# Utp23 rRNA-processing protein UTP23 homolog, Mus musculus

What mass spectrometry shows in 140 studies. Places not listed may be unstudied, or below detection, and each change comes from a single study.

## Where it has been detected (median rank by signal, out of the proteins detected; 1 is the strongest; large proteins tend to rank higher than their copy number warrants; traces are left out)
* E0771 cells  no. 1500 of 6000 (1 study)
* B cells  no. 1900 of 6000 (3 studies, 1100 to 3800)
* marginal zone B cells  no. 1800 of 4900 (1 study)
* splenic marginal zone B cells  no. 1800 of 4900 (1 study)
* lung adenocarcinoma cells  no. 2000 of 5500 (1 study)
* γδT17 cells  no. 2100 of 6100 (1 study)
* Hepa 1-6 cells  no. 2200 of 6100 (2 studies, 1900 to 2500)
* microglia  no. 2400 of 7000 (3 studies, 1200 to 4100)
* CD4+ T cells  no. 2400 of 7100 (7 studies, 1700 to 4400)
* Th17 cells  no. 2400 of 6000 (1 study)
* spleen T cells  no. 1800 of 3300 (1 study)
* hepatoma cells  no. 3000 of 8600 (1 study)
* CD8+ T cells  no. 2700 of 6700 (12 studies, middle half 2100 to 3400)
* cultured microglia  no. 2800 of 7000 (1 study)
* spleen B cells  no. 2600 of 5900 (2 studies, 2500 to 2700)
* lymph node T cells  no. 2900 of 7000 (1 study)
* NIH-3T3 cells  no. 2700 of 6200 (2 studies, 2000 to 3500)
* bone marrow neutrophils  no. 2300 of 4200 (1 study)
* IMG microglial cells  no. 3100 of 7700 (2 studies, 2800 to 3400)
* iKras PDAC cells  no. 2600 of 5100 (1 study)
* LLC cells  no. 2800 of 5500 (1 study)
* retinal progenitor cells  no. 2600 of 4700 (1 study)
* naive CD4+ T cells  no. 2500 of 4500 (1 study)
* activated B cells  no. 3400 of 7800 (2 studies, 3200 to 3500)
* natural killer cells  no. 2600 of 4600 (1 study)
* peritoneal exudate cells  no. 2700 of 4700 (1 study)
* gastruloids  no. 2800 of 5000 (1 study)
* Neuro-2a cells  no. 3400 of 7200 (2 studies, 2900 to 3800)
* J774A.1 cells  no. 3100 of 5900 (1 study)
* naive CD8+ T cells  no. 2700 of 4700 (2 studies, 2200 to 3300)
* mIMCD-3 cells  no. 2900 of 5100 (2 studies, 2700 to 3000)
* pluripotent stem cells  no. 3400 of 7000 (1 study)
* CGR8 cells  no. 3200 of 6000 (1 study)
* activated CD4+ T cells  no. 2800 of 4600 (2 studies, 2600 to 3100)
* cytotoxic T cells  no. 3400 of 6600 (5 studies, 2600 to 4400)
* T cells  no. 3500 of 6800 (2 studies, 3200 to 3800)
* glomerulus  no. 3700 of 7400 (2 studies, 2100 to 5200)
* immortalized bone marrow-derived macrophages  no. 3000 of 4900 (2 studies, 2100 to 3900)
* small cell lung cancer cells  no. 3300 of 5700 (1 study)
* Th2 cells  no. 3700 of 7200 (2 studies, 3600 to 3700)
* bone marrow pro/pre-B cells  no. 2900 of 4200 (1 study)
* embryonic stem cells  no. 3200 of 5000 (17 studies, middle half 2300 to 3400)
* B16-F10 cells  no. 3900 of 7400 (1 study)
* anterior presomitic mesoderm  no. 4000 of 7500 (1 study)
* somites  no. 4100 of 7500 (1 study)
* spleen  no. 4000 of 7200 (4 studies, 3400 to 4600)
* BMA3.1A7 cells  no. 3500 of 5500 (1 study)
* RAW264.7 cells  no. 3800 of 6200 (1 study)
* hematopoietic progenitor cells  no. 3900 of 6600 (1 study)
* primary myoblasts  no. 3700 of 6000 (1 study)
* head  no. 3800 of 5800 (1 study)
* posterior presomitic mesoderm  no. 4300 of 7400 (1 study)
* tenocytes  no. 3900 of 6200 (1 study)
* embryonic fibroblasts  no. 4400 of 7700 (7 studies, 2800 to 5400)
* BV-2 cells  no. 4000 of 6200 (3 studies, 3100 to 4300)
* LM3 cells  no. 3900 of 5800 (1 study)
* peritoneal macrophages  no. 4300 of 6800 (1 study)
* spinal cord macrophages  no. 4800 of 8400 (1 study)
* MIN6 cells  no. 4800 of 8300 (1 study)
* blood progenitor cells  no. 4900 of 8300 (1 study)
* intestinal epithelial cells  no. 4600 of 7300 (1 study)
* spinal cord stem cell cultures  no. 4900 of 7700 (1 study)
* thymus  no. 5000 of 7900 (2 studies, 4500 to 5400)
* ML-1 cells  no. 4800 of 7000 (1 study)
* muscle stem cells  no. 4800 of 6900 (1 study)
* bone marrow-derived macrophages  no. 5100 of 7800 (1 study)
* pancreas  no. 5200 of 7900 (1 study)
* testis  no. 5500 of 8600 (1 study)
* C2C12 cells  no. 5000 of 7200 (1 study)
* kidney glomerulus  no. 5600 of 8800 (1 study)
* colon epithelial cells  no. 5200 of 7700 (1 study)

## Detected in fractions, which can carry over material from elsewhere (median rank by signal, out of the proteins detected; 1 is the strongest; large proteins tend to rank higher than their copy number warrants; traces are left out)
* embryonic stem cells, chromatin  no. 670 of 4200 (3 studies, 540 to 720)
* pluripotent stem cells, chromatin  no. 920 of 5600 (1 study)
* embryonic stem cells, nucleus  no. 1400 of 6700 (1 study)

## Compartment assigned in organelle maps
* nucleus, non-chromatin  E14TG2a cells

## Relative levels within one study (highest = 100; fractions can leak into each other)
* cerebellum 100, tectum 48, hippocampus 42, striatum 40, down to olfactory bulb 39

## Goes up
* splenic follicular B cells from mice, sorted and activated in culture with anti-IgM and IL-4 for 24 h | Myc knockout vs control | 1.6-fold (n=3)
* membrane fraction of bone marrow cells from INR leukemic mice cultured ex vivo | methyl beta-cyclodextrin (24 h) vs vehicle | 1.5-fold (n=3)
* membrane fraction of bone marrow cells from INR leukemic mice co-cultured with bone marrow endothelial cells | Compound 27 Elovl1 inhibitor (7 days) vs vehicle | 2.4-fold (n=3)
* primary CD4+ T cells from mice transduced with an empty vector | CD3/CD28 activation for 24 h vs non-stimulated, empty vector | 1.8-fold (n=4)
* primary CD4+ T cells from mice transduced with an empty vector | CD3/CD28 activation for 48 h vs non-stimulated, empty vector | 2.3-fold (n=4)
* EpCAM+ colonic epithelial cells sorted from distal colon of C57BL/6 mice | wild-type C. rodentium-attached cells (6 dpi) vs uninfected | 1.4-fold (n=3)
* EpCAM+ colonic epithelial cells sorted from distal colon of C57BL/6 mice | CRM12 C. rodentium-attached cells (6 dpi) vs uninfected | 1.7-fold (n=3)
* mouse embryonic fibroblasts and early iPSC colonies during reprogramming with Yamanaka factors | CYLD-deficient vs wild-type, day 4 of reprogramming | 2.1-fold (n=3)
* mouse embryonic fibroblasts and early iPSC colonies during reprogramming with Yamanaka factors | day 3 vs day 0 of reprogramming, wild-type | 2.1-fold (n=3)
* mouse embryonic fibroblasts and early iPSC colonies during reprogramming with Yamanaka factors | day 3 vs day 0 of reprogramming, CYLD-deficient | 1.7-fold (n=3)
* immortalized mouse embryonic fibroblasts | Clpp knockout vs control, both with non-targeting siRNA | quantified only in CLPP KO (n=3)
* mouse E14Tg2a embryonic stem cells | CHIR99021 only (PD0325901 withdrawn) for 1 day vs 2iL | quantified only in CHIR only d1 (n=3)
* RNA-crosslinked protein interface fraction (OOPS) of mouse iKras pancreatic ductal adenocarcinoma cells | Kras G12D induction (doxycycline 24 h) vs uninduced | 1.8-fold (n=6)
* immortalized bone-marrow-derived macrophages from mice | Pam3CSK4 priming then transfected lipid IVa vs untreated | 2.6-fold (n=3)
* immortalized mouse macrophages (wild type) | LPS (24 h) vs untreated | 2.7-fold (n=3)
* immortalized mouse macrophages with CRISPR MARCKS knockout | LPS (24 h) vs untreated, in MARCKS knockout cells | 2.6-fold (n=3)
* intestinal epithelial cells isolated from the colon of mice | wild-type Citrobacter rodentium infection vs uninfected | 1.6-fold (n=2)
* mouse embryonic fibroblast (MEF) cells | osmotic stress (sucrose 450 mosm/L, 24 h) vs control medium, both mock transfected | 2.9-fold (n=5)
* mouse embryonic fibroblast (MEF) cells | osmotic stress (sucrose 450 mosm/L, 24 h) vs control medium, both Bpgm knockdown | 2-fold (n=5)
* mouse NIH-3T3 fibroblasts | valinomycin vs vehicle | 2.3-fold (n=3)
* spleen of C57BL/6J mice | 4 weeks vs 1 week of age | 2-fold (n=10)

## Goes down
* primary B cells from mouse lymph nodes, activated in culture | LPS + IL-4 stimulation vs naive | 1.9-fold (n=3)
* primary B cells from mouse lymph nodes | activated vs naive | 1.7-fold (n=3)
* B cells purified from lymph nodes of adult C57BL/6 mice | anti-CD40 (40 h) vs naive | 1.7-fold (n=3)
* B cells purified from lymph nodes of adult C57BL/6 mice | anti-CD40 + IL-4 (40 h) vs naive | 2.2-fold (n=3)
* B cells purified from lymph nodes of adult C57BL/6 mice | anti-IgM (40 h) vs naive | 2.1-fold (n=3)
* B cells purified from lymph nodes of adult C57BL/6 mice | anti-IgM + anti-CD40 (40 h) vs naive | 2.3-fold (n=3); this study has 2 more such comparisons
* immortalized mouse embryonic fibroblasts | Lonp1 siRNA knockdown vs non-targeting siRNA, both in Clpp knockout cells | quantified only in CLPP KO (n=3)
* chromatin purified by SPACE from 46C mouse embryonic stem cells | 2i + LIF medium vs serum + LIF medium | 1.6-fold (n=2)
* mouse embryonic stem cell-derived gastruloids | 120 h vs 0 h | 1.7-fold (n=3)
* primary myoblasts isolated from mouse gastrocnemius muscle and expanded in culture | ERK inhibitor (24 h) vs DMSO | 2.3-fold (n=3)
* sorted male germ cells from mouse testis | early diplotene vs late pachytene spermatocytes | 1.9-fold (n=3)

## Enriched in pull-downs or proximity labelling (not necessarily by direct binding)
* affinity pull-downs from cultured mouse cells | FUS pull-down vs control pull-down | 8.4-fold (n=4)
* EU-RNA click-chemistry pull-downs from mouse embryonic stem cells | EU-labelled vs no-EU control, 2 h of NANOG degradation | quantified only in EU 2 h (n=3)
* streptavidin pull-downs with biotinylated RNA oligonucleotides from lysate of mouse NSC-34 cells | Biotin-pd7SK pull-down vs scrambled Biotin-scr control | 4.3-fold (n=3)

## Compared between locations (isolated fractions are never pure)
* Mus musculus | cerebellum vs frontal cortex | 2.7-fold higher (n=8)